Histone-lysine N-methyltransferase, H3 lysine-36 specific (SET2) in Candida albicans

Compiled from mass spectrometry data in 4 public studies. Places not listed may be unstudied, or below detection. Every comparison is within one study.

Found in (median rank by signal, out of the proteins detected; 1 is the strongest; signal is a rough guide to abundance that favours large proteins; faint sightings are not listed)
cultured cells — no. 2100 of 3900 (2 studies, 1800 to 2400)
bone marrow-derived macrophages (Mus musculus with Candida albicans) — no. 6100 of 9300 (1 study)

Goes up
Spider medium vs YNB minimal medium — Candida albicans SC5314 cells — 3.5-fold (n=4)